Large ribosomal subunit protein uL30 (rpl-7) in Caenorhabditis elegans

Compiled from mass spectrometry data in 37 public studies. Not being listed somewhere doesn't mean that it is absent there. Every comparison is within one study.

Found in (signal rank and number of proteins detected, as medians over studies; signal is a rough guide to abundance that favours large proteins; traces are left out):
- larva  rank 14 of 3300 (1 study)
- gonad  rank 17 of 2500 (1 study)
- gravid adult  rank 23 of 3400 (1 study)
- embryo  rank 18 of 1900 (1 study)
- whole animal  rank 34 of 4300 (5 studies, 19 to 85)
- intestine  rank 26 of 2100 (1 study)
- whole body  rank 54 of 4900 (10 studies, middle half 25 to 140)
- whole organism  rank 52 of 3800 (7 studies, 11 to 87)
- L4 larva  rank 52 of 3800 (2 studies, 18 to 86)
- adult worm  rank 40 of 2100 (1 study)
- germline  rank 34 of 720 (1 study)
- dauer larva  rank 91 of 3100 (1 study)
- young adult  rank 120 of 3000 (4 studies, 37 to 400)
- whole worm  rank 280 of 1400 (1 study)

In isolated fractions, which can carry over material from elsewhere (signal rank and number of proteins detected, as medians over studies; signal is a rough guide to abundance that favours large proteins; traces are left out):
- whole animal, polysomes  rank 4 of 2900 (1 study)
- whole animal, insoluble fraction  rank 16 of 3900 (1 study)
- L4 larva, mitochondria  rank 48 of 5900 (1 study)
- whole-animal lysate, soluble fraction  rank 70 of 4000 (1 study)
- whole-animal lysate, insoluble fraction  rank 66 of 2700 (1 study)
- larva, soluble fraction  rank 67 of 790 (1 study)

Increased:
- whole daf-2(e1370) mutant Caenorhabditis elegans larvae; L3 larvae (exiting dauer) vs dauer larvae: 4.6× (n=3)
- insoluble fraction of lysate from non-synchronized hsp-17 deletion Caenorhabditis elegans heated at 37 °C; added Hsp16.2 vs no added chaperone: 4.4× (n=4)

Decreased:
- single whole adult Caenorhabditis elegans worms; adult day 10 vs adult day 1: 3.8× (n=10)
- single whole adult Caenorhabditis elegans worms; adult day 5 vs adult day 1: 3.2× (n=11)
- whole adult C. elegans worms; day 5 vs day 1 of adulthood, wild type: 2.1× (n=4)
- whole adult C. elegans worms; day 15 vs day 1 of adulthood, wild type: 2.7× (n=4)
- whole adult Caenorhabditis elegans worms fed E. coli HT115; tif-1A RNAi vs control RNAi at adult day 12: 1.7× (n=5)
- whole adult Caenorhabditis elegans worms fed E. coli HT115; adult day 12 vs adult day 2, both control RNAi: 1.9× (n=5)

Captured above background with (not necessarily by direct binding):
- anti-GFP pull-downs from RNase-treated embryo extracts of C. elegans expressing SUT-1::GFP; SUT-1::GFP pull-down vs control beads, RNase-treated extract: 9.1× (n=3)
- TurboID proximity-labelling pull-downs from adult Caenorhabditis elegans; TurboID::PRG-1 pull-down vs TurboID::PIE-1 3'UTR control: 2.3× (n=3)